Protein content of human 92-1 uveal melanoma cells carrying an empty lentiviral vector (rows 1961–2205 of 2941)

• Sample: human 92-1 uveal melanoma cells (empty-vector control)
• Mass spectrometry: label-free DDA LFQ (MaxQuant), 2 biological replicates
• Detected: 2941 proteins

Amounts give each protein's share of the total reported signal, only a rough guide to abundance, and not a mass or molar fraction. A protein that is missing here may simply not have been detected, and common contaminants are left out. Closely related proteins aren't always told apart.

Leucine-rich repeat-containing protein 40 (LRRC40) [Q9H9A6]: 28 ppm; RNA-binding protein with serine-rich domain 1 (RNPS1) [Q15287]: 28 ppm, detected in 1 of 2; Periodic tryptophan protein 1 homolog (PWP1) [Q13610]: 28 ppm, detected in 1 of 2; AP-3 complex subunit sigma-1 (AP3S1) [Q92572]: 28 ppm; Exosome complex component RRP45 (EXOSC9) [Q06265]: 28 ppm; Sepiapterin reductase (SPR) [P35270]: 27 ppm; La-related protein 4 (LARP4) [Q71RC2]: 27 ppm; Vesicle-associated membrane protein-associated protein B/C (VAPB) [O95292]: 27 ppm, detected in 1 of 2; Leucine-rich repeat protein SHOC-2 (SHOC2) [Q9UQ13]: 27 ppm, detected in 1 of 2; 182 kDa tankyrase-1-binding protein (TNKS1BP1) [Q9C0C2]: 27 ppm; Nicotinate phosphoribosyltransferase (NAPRT) [Q6XQN6]: 27 ppm; Glutathione S-transferase LANCL1 (LANCL1) [O43813]: 27 ppm; Elongin-B (ELOB) [Q15370]: 27 ppm; Myristoylated alanine-rich C-kinase substrate (MARCKS) [P29966]: 27 ppm; Unconventional myosin-X (MYO10) [Q9HD67]: 27 ppm; Exocyst complex component 6B (EXOC6B) [Q9Y2D4]: 27 ppm; U3 small nucleolar RNA-associated protein 4 homolog (UTP4) [Q969X6]: 27 ppm, detected in 1 of 2; NADH dehydrogenase [ubiquinone] 1 alpha subcomplex subunit 13 (NDUFA13) [Q9P0J0]: 27 ppm, detected in 1 of 2; Ras-related protein Rab-5A (RAB5A) [P20339]: 27 ppm; Oligosaccharyltransferase complex subunit OSTC (OSTC) [Q9NRP0]: 27 ppm; Very-long-chain 3-oxoacyl-CoA reductase (HSD17B12) [Q53GQ0]: 27 ppm, detected in 1 of 2; Importin subunit alpha-5 (KPNA1) [P52294]: 27 ppm; Protein cholesin (CHLSN) [Q9BRJ6]: 26 ppm; Ubiquitin-protein ligase E3A (UBE3A) [Q05086]: 26 ppm; TBC1 domain family member 24 (TBC1D24) [Q9ULP9]: 26 ppm, detected in 1 of 2; Carbonic anhydrase 14 (CA14) [Q9ULX7]: 26 ppm, detected in 1 of 2; Huntingtin (HTT) [P42858]: 26 ppm.
Replication factor C subunit 5 (RFC5) [P40937]: 26 ppm, detected in 1 of 2; Death-inducer obliterator 1 (DIDO1) [Q9BTC0]: 26 ppm, detected in 1 of 2; CLIP-associating protein 2 (CLASP2) [O75122]: 26 ppm; Apoptosis regulator BAX (BAX) [Q07812]: 26 ppm; Inhibitor of nuclear factor kappa-B kinase-interacting protein (IKBIP) [Q70UQ0]: 26 ppm; Non-histone chromosomal protein HMG-17 (HMGN2) [P05204]: 26 ppm, detected in 1 of 2; GMP reductase 2 (GMPR2) [Q9P2T1]: 26 ppm; tRNA N6-adenosine threonylcarbamoyltransferase (OSGEP) [Q9NPF4]: 26 ppm; Pseudouridylate synthase TRUB1 (TRUB1) [Q8WWH5]: 26 ppm; Thioredoxin domain-containing protein 17 (TXNDC17) [Q9BRA2]: 26 ppm; E3 ubiquitin-protein ligase NEDD4-like (NEDD4L) [Q96PU5]: 26 ppm; Leukocyte surface antigen CD47 (CD47) [Q08722]: 26 ppm; CWF19-like protein 1 (CWF19L1) [Q69YN2]: 26 ppm; Anamorsin (CIAPIN1) [Q6FI81]: 26 ppm, detected in 1 of 2; Deaminated glutathione amidase (NIT1) [Q86X76]: 26 ppm; Ubiquitin-conjugating enzyme E2 Z (UBE2Z) [Q9H832]: 26 ppm; Apoptotic chromatin condensation inducer in the nucleus (ACIN1) [Q9UKV3]: 26 ppm, detected in 1 of 2; Small ribosomal subunit protein mS22 (MRPS22) [P82650]: 26 ppm, detected in 1 of 2; Pumilio homolog 3 (PUM3) [Q15397]: 26 ppm, detected in 1 of 2; Nucleolar protein 9 (NOP9) [Q86U38]: 25 ppm; Liprin-alpha-1 (PPFIA1) [Q13136]: 25 ppm; Chromodomain-helicase-DNA-binding protein 1 (CHD1) [O14646]: 25 ppm; Lipase maturation factor 2 (LMF2) [Q9BU23]: 25 ppm; Integrin alpha-5 (ITGA5) [P08648]: 25 ppm; Striatin-4 (STRN4) [Q9NRL3]: 25 ppm; U3 small nucleolar RNA-associated protein 18 homolog (UTP18) [Q9Y5J1]: 25 ppm, detected in 1 of 2; Endophilin-A2 (SH3GL1) [Q99961]: 25 ppm.
Nucleolar protein 11 (NOL11) [Q9H8H0]: 25 ppm, detected in 1 of 2; Lysosome-associated membrane glycoprotein 2 (LAMP2) [P13473]: 25 ppm, detected in 1 of 2; Ribosomal RNA-processing protein 8 (RRP8) [O43159]: 25 ppm; Pogo transposable element with ZNF domain (POGZ) [Q7Z3K3]: 25 ppm; RAB11-binding protein RELCH (RELCH) [Q9P260]: 25 ppm; Glycerol-3-phosphate acyltransferase 4 (GPAT4) [Q86UL3]: 25 ppm; Dual E2 ubiquitin-conjugating enzyme/E3 ubiquitin-protein ligase BIRC6 (BIRC6) [Q9NR09]: 25 ppm; Alpha/beta hydrolase domain-containing protein 17B (ABHD17B) [Q5VST6]: 25 ppm; Mitochondrial fission 1 protein (FIS1) [Q9Y3D6]: 25 ppm; Tetratricopeptide repeat protein 27 (TTC27) [Q6P3X3]: 25 ppm; DNA-directed RNA polymerases I, II, and III subunit RPABC1 (POLR2E) [P19388]: 25 ppm; Complex III assembly factor LYRM7 (LYRM7) [Q5U5X0]: 25 ppm, detected in 1 of 2; Rootletin (CROCC) [Q5TZA2]: 25 ppm, detected in 1 of 2; Retinol dehydrogenase 13 (RDH13) [Q8NBN7]: 25 ppm; Large ribosomal subunit protein uL1m (MRPL1) [Q9BYD6]: 25 ppm; Parathymosin (PTMS) [P20962]: 25 ppm; Glutathione hydrolase 1 proenzyme (GGT1/GGT3P/GGT2P) [P19440]: 25 ppm, detected in 1 of 2; Large ribosomal subunit protein mL39 (MRPL39) [Q9NYK5]: 25 ppm; Exosome complex component MTR3 (EXOSC6) [Q5RKV6]: 25 ppm; Translocation protein SEC62 (SEC62) [Q99442]: 25 ppm; Ubiquitin-conjugating enzyme E2 R1 (CDC34) [P49427]: 25 ppm; Translation initiation factor eIF2B subunit gamma (EIF2B3) [Q9NR50]: 25 ppm, detected in 1 of 2; Beta-1,4-glucuronyltransferase 1 (B4GAT1) [O43505]: 24 ppm; ADP-ribosylation factor-like protein 3 (ARL3) [P36405]: 24 ppm; Polyglutamine-binding protein 1 (PQBP1) [O60828]: 24 ppm; Ribosomal protein uL30-like (RPL7L1) [Q6DKI1]: 24 ppm, detected in 1 of 2; Zinc finger protein 24 (ZNF24) [P17028]: 24 ppm.
Nucleolar protein 14 (NOP14) [P78316]: 24 ppm, detected in 1 of 2; Serine/threonine-protein kinase VRK1 (VRK1) [Q99986]: 24 ppm; Geranylgeranyl transferase type-2 subunit alpha (RABGGTA) [Q92696]: 24 ppm; Small ribosomal subunit protein uS7m (MRPS7) [Q9Y2R9]: 24 ppm; Transmembrane emp24 domain-containing protein 7 (TMED7) [Q9Y3B3]: 24 ppm, detected in 1 of 2; WD repeat and HMG-box DNA-binding protein 1 (WDHD1) [O75717]: 24 ppm, detected in 1 of 2; Transmembrane protein 192 (TMEM192) [Q8IY95]: 24 ppm; Ran-binding protein 10 (RANBP10) [Q6VN20]: 24 ppm, detected in 1 of 2; Porphobilinogen deaminase (HMBS) [P08397]: 24 ppm; Oligoribonuclease, mitochondrial (REXO2) [Q9Y3B8]: 24 ppm; Exocyst complex component 1 (EXOC1) [Q9NV70]: 24 ppm; F-box-like/WD repeat-containing protein TBL1XR1 (TBL1XR1) [Q9BZK7]: 24 ppm; NF-X1-type zinc finger protein NFXL1 (NFXL1) [Q6ZNB6]: 24 ppm; 1-phosphatidylinositol 4,5-bisphosphate phosphodiesterase beta-3 (PLCB3) [Q01970]: 24 ppm; Interferon regulatory factor 2-binding protein 1 (IRF2BP1) [Q8IU81]: 24 ppm, detected in 1 of 2; Gamma-tubulin complex component 2 (TUBGCP2) [Q9BSJ2]: 24 ppm; Plexin-A1 (PLXNA1) [Q9UIW2]: 24 ppm, detected in 1 of 2; D-aminoacyl-tRNA deacylase 1 (DTD1) [Q8TEA8]: 24 ppm; Dolichyl-phosphate beta-glucosyltransferase (ALG5) [Q9Y673]: 24 ppm; RNA-binding protein 26 (RBM26) [Q5T8P6]: 24 ppm; Tyrosine--tRNA ligase, mitochondrial (YARS2) [Q9Y2Z4]: 24 ppm, detected in 1 of 2; DNA-directed RNA polymerase I subunit RPA2 (POLR1B) [Q9H9Y6]: 23 ppm; Large ribosomal subunit protein eL32 (RPL32) [P62910]: 23 ppm, detected in 1 of 2; Serine/arginine-rich splicing factor 11 (SRSF11) [Q05519]: 23 ppm; Ubiquitin carboxyl-terminal hydrolase 47 (USP47) [Q96K76]: 23 ppm; 4'-phosphopantetheine phosphatase (PANK4) [Q9NVE7]: 23 ppm; Protein PRRC2A (PRRC2A) [P48634]: 23 ppm.
Serine/arginine-rich splicing factor 10 (SRSF10) [O75494]: 23 ppm; Deoxycytidylate deaminase (DCTD) [P32321]: 23 ppm; U2 small nuclear ribonucleoprotein B'' (SNRPB2) [P08579]: 23 ppm, detected in 1 of 2; Cold-inducible RNA-binding protein (CIRBP) [Q14011]: 23 ppm; E3 ubiquitin-protein ligase TRIM33 (TRIM33) [Q9UPN9]: 23 ppm; Nucleobindin-2 (NUCB2) [P80303]: 23 ppm, detected in 1 of 2; Lysine-specific demethylase 3B (KDM3B) [Q7LBC6]: 23 ppm, detected in 1 of 2; Cytosolic purine 5'-nucleotidase (NT5C2) [P49902]: 23 ppm; Sphingomyelin phosphodiesterase 4 (SMPD4) [Q9NXE4]: 23 ppm; ADP-ribosylation factor-like protein 8B (ARL8B) [Q9NVJ2]: 23 ppm, detected in 1 of 2; SHC-transforming protein 1 (SHC1) [P29353]: 23 ppm, detected in 1 of 2; Testis-expressed protein 10 (TEX10) [Q9NXF1]: 23 ppm, detected in 1 of 2; Histone deacetylase 2 (HDAC2) [Q92769]: 23 ppm, detected in 1 of 2; Signal peptidase complex catalytic subunit SEC11A (SEC11A) [P67812]: 23 ppm; High mobility group protein HMG-I/HMG-Y (HMGA1) [P17096]: 23 ppm, detected in 1 of 2; UV excision repair protein RAD23 homolog A (RAD23A) [P54725]: 22 ppm; Poly(A) polymerase alpha (PAPOLA) [P51003]: 22 ppm, detected in 1 of 2; UDP-N-acetylhexosamine pyrophosphorylase (UAP1) [Q16222]: 22 ppm; Phosphatidylserine synthase 2 (PTDSS2) [Q9BVG9]: 22 ppm, detected in 1 of 2; SUN domain-containing protein 1 (SUN1) [O94901]: 22 ppm; Coiled-coil domain-containing protein 22 (CCDC22) [O60826]: 22 ppm; Cyclin-G-associated kinase (GAK) [O14976]: 22 ppm; Mitochondrial import receptor subunit TOM34 (TOMM34) [Q15785]: 22 ppm; DDB1- and CUL4-associated factor 13 (DCAF13) [Q9NV06]: 22 ppm; ADP-ribosylation factor GTPase-activating protein 2 (ARFGAP2) [Q8N6H7]: 22 ppm, detected in 1 of 2; Ketosamine-3-kinase (FN3KRP) [Q9HA64]: 22 ppm; Kanadaptin (SLC4A1AP) [Q9BWU0]: 22 ppm.
WD repeat-containing protein 26 (WDR26) [Q9H7D7]: 22 ppm, detected in 1 of 2; Mothers against decapentaplegic homolog 2 (SMAD2) [Q15796]: 22 ppm; Replication protein A 14 kDa subunit (RPA3) [P35244]: 22 ppm; Ceramide transfer protein (CERT1) [Q9Y5P4]: 22 ppm; Arf-GAP with SH3 domain, ANK repeat and PH domain-containing protein 1 (ASAP1) [Q9ULH1]: 22 ppm; WASH complex subunit 2A (WASHC2A) [Q641Q2]: 22 ppm; Cytochrome b-c1 complex subunit 8 (UQCRQ) [O14949]: 22 ppm; Transmembrane 9 superfamily member 4 (TM9SF4) [Q92544]: 22 ppm, detected in 1 of 2; Exosome complex component RRP40 (EXOSC3) [Q9NQT5]: 22 ppm, detected in 1 of 2; Actin nucleation-promoting factor WASL (WASL) [O00401]: 22 ppm, detected in 1 of 2; Gasdermin-D (GSDMD) [P57764]: 22 ppm; 3-oxoacyl-[acyl-carrier-protein] synthase, mitochondrial (OXSM) [Q9NWU1]: 22 ppm; Diablo IAP-binding mitochondrial protein (DIABLO) [Q9NR28]: 22 ppm, detected in 1 of 2; Ras-related protein Ral-A (RALA) [P11233]: 22 ppm, detected in 1 of 2; Phosphatidylinositol 3-kinase regulatory subunit alpha (PIK3R1) [P27986]: 22 ppm; RNA 3'-terminal phosphate cyclase (RTCA) [O00442]: 22 ppm; MARCKS-related protein (MARCKSL1) [P49006]: 22 ppm, detected in 1 of 2; Cytosolic Fe-S cluster assembly factor NUBP2 (NUBP2) [Q9Y5Y2]: 22 ppm; Peptidyl-prolyl cis-trans isomerase FKBP9 (FKBP9) [O95302]: 22 ppm; EF-hand domain-containing protein D1 (EFHD1) [Q9BUP0]: 22 ppm; Protocadherin-7 (PCDH7) [O60245]: 22 ppm, detected in 1 of 2; Beta-2-microglobulin (B2M) [P61769]: 21 ppm; N-sulphoglucosamine sulphohydrolase (SGSH) [P51688]: 21 ppm, detected in 1 of 2; ATP-binding cassette sub-family D member 3 (ABCD3) [P28288]: 21 ppm; Pinin (PNN) [Q9H307]: 21 ppm, detected in 1 of 2; Lymphoid-specific helicase (HELLS) [Q9NRZ9]: 21 ppm; Acyl-coenzyme A thioesterase MBLAC2 (MBLAC2) [Q68D91]: 21 ppm, detected in 1 of 2.
Phosphatidylinositol 4-kinase type 2-alpha (PI4K2A) [Q9BTU6]: 21 ppm, detected in 1 of 2; Large ribosomal subunit protein mL38 (MRPL38) [Q96DV4]: 21 ppm; Serine hydrolase BPHL (BPHL) [Q86WA6]: 21 ppm; Polypeptide N-acetylgalactosaminyltransferase 2 (GALNT2) [Q10471]: 21 ppm, detected in 1 of 2; ADP-ribosylation factor 4 (ARF4) [P18085]: 21 ppm, detected in 1 of 2; Protein OS-9 (OS9) [Q13438]: 21 ppm; Pre-mRNA 3'-end-processing factor FIP1 (FIP1L1) [Q6UN15]: 21 ppm, detected in 1 of 2; CCR4-NOT transcription complex subunit 10 (CNOT10) [Q9H9A5]: 21 ppm; Prostaglandin reductase 1 (PTGR1) [Q14914]: 21 ppm, detected in 1 of 2; Pre-mRNA-splicing factor SYF1 (XAB2) [Q9HCS7]: 21 ppm, detected in 1 of 2; BolA-like protein 2 (BOLA2) [Q9H3K6]: 21 ppm; dCTP pyrophosphatase 1 (DCTPP1) [Q9H773]: 21 ppm, detected in 1 of 2; Protein phosphatase 3 catalytic subunit alpha (PPP3CA) [Q08209]: 21 ppm, detected in 1 of 2; Translocon-associated protein subunit alpha (SSR1) [P43307]: 21 ppm, detected in 1 of 2; COX assembly mitochondrial protein homolog (CMC1) [Q7Z7K0]: 21 ppm; Importin-11 (IPO11) [Q9UI26]: 21 ppm, detected in 1 of 2; Serine/threonine-protein phosphatase 6 regulatory ankyrin repeat subunit A (ANKRD28) [O15084]: 21 ppm; Serine palmitoyltransferase 2 (SPTLC2) [O15270]: 21 ppm; Growth factor receptor-bound protein 2 (GRB2) [P62993]: 21 ppm; GRIP1-associated protein 1 (GRIPAP1) [Q4V328]: 21 ppm; pre-rRNA 2'-O-ribose RNA methyltransferase FTSJ3 (FTSJ3) [Q8IY81]: 21 ppm, detected in 1 of 2; Large ribosomal subunit protein mL46 (MRPL46) [Q9H2W6]: 21 ppm; Protein NipSnap homolog 2 (NIPSNAP2) [O75323]: 20 ppm, detected in 1 of 2; Sodium/potassium-transporting ATPase subunit beta-1 (ATP1B1) [P05026]: 20 ppm; Glycerol-3-phosphate phosphatase (PGP) [A6NDG6]: 20 ppm; Transmembrane and ubiquitin-like domain-containing protein 1 (TMUB1) [Q9BVT8]: 20 ppm, detected in 1 of 2; Pleckstrin homology domain-containing family M member 2 (PLEKHM2) [Q8IWE5]: 20 ppm, detected in 1 of 2.
Cysteine desulfurase (NFS1) [Q9Y697]: 20 ppm; Mevalonate kinase (MVK) [Q03426]: 20 ppm; Poly(A)-specific ribonuclease PARN (PARN) [O95453]: 20 ppm; Ephrin type-A receptor 2 (EPHA2) [P29317]: 20 ppm; Exosome complex component RRP42 (EXOSC7) [Q15024]: 20 ppm, detected in 1 of 2; RNA-binding protein Raly (RALY) [Q9UKM9]: 20 ppm, detected in 1 of 2; Large ribosomal subunit protein uL15m (MRPL15) [Q9P015]: 20 ppm; Ubiquitin-fold modifier-conjugating enzyme 1 (UFC1) [Q9Y3C8]: 20 ppm, detected in 1 of 2; Ras-related protein Rab-13 (RAB13) [P51153]: 20 ppm; Nuclear pore complex protein Nup50 (NUP50) [Q9UKX7]: 20 ppm, detected in 1 of 2; Fragile X messenger ribonucleoprotein 1 (FMR1) [A8MQB8]: 20 ppm; COP9 signalosome complex subunit 5 (COPS5) [Q92905]: 20 ppm, detected in 1 of 2; Solute carrier family 35 member F6 (SLC35F6) [Q8N357]: 20 ppm; UPF0489 protein C5orf22 (C5orf22) [Q49AR2]: 20 ppm; ATP-dependent RNA helicase DDX50 (DDX50) [Q9BQ39]: 20 ppm; Metastasis-associated protein MTA1 (MTA1) [Q13330]: 20 ppm; FAS-associated factor 1 (FAF1) [Q9UNN5]: 20 ppm; Inositol polyphosphate 4-phosphatase type II (INPP4B) [O15327]: 20 ppm; Large ribosomal subunit protein eL36 (RPL36) [Q9Y3U8]: 20 ppm, detected in 1 of 2; Translation initiation factor eIF2B subunit alpha (EIF2B1) [Q14232]: 20 ppm, detected in 1 of 2; Sorting nexin-4 (SNX4) [O95219]: 20 ppm; E3 ubiquitin-protein ligase TRIM32 (TRIM32) [Q13049]: 20 ppm; Superoxide dismutase [Mn], mitochondrial (SOD2) [P04179]: 20 ppm, detected in 1 of 2; NADH dehydrogenase [ubiquinone] 1 alpha subcomplex assembly factor 2 (NDUFAF2) [Q8N183]: 20 ppm; TBC1 domain family member 7 (TBC1D7) [Q9P0N9]: 20 ppm; CCA tRNA nucleotidyltransferase 1, mitochondrial (TRNT1) [Q96Q11]: 20 ppm, detected in 1 of 2; Ubiquitin carboxyl-terminal hydrolase 8 (USP8) [P40818]: 20 ppm.
Dual specificity mitogen-activated protein kinase kinase 1 (MAP2K1) [Q02750]: 20 ppm, detected in 1 of 2; tRNA (adenine(58)-N(1))-methyltransferase catalytic subunit TRMT61A (TRMT61A) [Q96FX7]: 19 ppm, detected in 1 of 2; 3-hydroxy-3-methylglutaryl-coenzyme A reductase (HMGCR) [P04035]: 19 ppm, detected in 1 of 2; Translocator protein (TSPO) [P30536]: 19 ppm; 5'-AMP-activated protein kinase catalytic subunit alpha-1 (PRKAA1) [Q13131]: 19 ppm, detected in 1 of 2; Mitochondrial potassium channel (CCDC51) [Q96ER9]: 19 ppm, detected in 1 of 2; Homeobox protein cut-like 1 (CUX1) [P39880]: 19 ppm; 2-iminobutanoate/2-iminopropanoate deaminase (RIDA) [P52758]: 19 ppm; Pigment epithelium-derived factor (SERPINF1) [P36955]: 19 ppm, detected in 1 of 2; Zinc transporter SLC39A7 (SLC39A7) [Q92504]: 19 ppm; Activating signal cointegrator 1 complex subunit 3 (ASCC3) [Q8N3C0]: 19 ppm, detected in 1 of 2; Prolyl endopeptidase-like (PREPL) [Q4J6C6]: 19 ppm, detected in 1 of 2; Lactadherin (MFGE8) [Q08431]: 19 ppm, detected in 1 of 2; Fibronectin (FN1) [P02751]: 19 ppm; Ubiquitin-conjugating enzyme E2 S (UBE2S) [Q16763]: 19 ppm, detected in 1 of 2; Mitochondrial chaperone BCS1 (BCS1L) [Q9Y276]: 19 ppm, detected in 1 of 2; Unconventional myosin-VI (MYO6) [Q9UM54]: 19 ppm, detected in 1 of 2; RNA-binding protein Musashi homolog 2 (MSI2) [Q96DH6]: 19 ppm, detected in 1 of 2; DNA fragmentation factor subunit alpha (DFFA) [O00273]: 19 ppm, detected in 1 of 2; Mitochondrial import receptor subunit TOM22 homolog (TOMM22) [Q9NS69]: 19 ppm, detected in 1 of 2; RNA polymerase-associated protein CTR9 homolog (CTR9) [Q6PD62]: 19 ppm, detected in 1 of 2; Actin-related protein 2/3 complex subunit 5 (ARPC5) [O15511]: 19 ppm, detected in 1 of 2; Synaptosomal-associated protein 29 (SNAP29) [O95721]: 19 ppm; Multifunctional methyltransferase subunit TRM112-like protein (TRMT112) [Q9UI30]: 19 ppm, detected in 1 of 2; Integrator complex subunit 1 (INTS1) [Q8N201]: 19 ppm; GH3 domain-containing protein (GHDC) [Q8N2G8]: 19 ppm; tRNA (guanine-N(7)-)-methyltransferase (METTL1) [Q9UBP6]: 19 ppm.
Exocyst complex component 8 (EXOC8) [Q8IYI6]: 19 ppm, detected in 1 of 2; Exportin-T (XPOT) [O43592]: 19 ppm, detected in 1 of 2.